Title: Leishmania donovani LDBPK_323320 Ribosomal protein L3, putative

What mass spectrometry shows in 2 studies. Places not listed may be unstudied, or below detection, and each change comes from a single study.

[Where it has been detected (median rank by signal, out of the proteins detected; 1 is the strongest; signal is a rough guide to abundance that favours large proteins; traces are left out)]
cultured cells: no. 660 of 5800 (2 studies, 520 to 790)

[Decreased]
24 h putrescine starvation vs putrescine-supplemented 0 h, in Leishmania donovani ornithine decarboxylase deletion (del-odc) promastigotes: 1.5x (n=3)
48 h putrescine starvation vs putrescine-supplemented 0 h, in Leishmania donovani ornithine decarboxylase deletion (del-odc) promastigotes: 2.4x (n=3)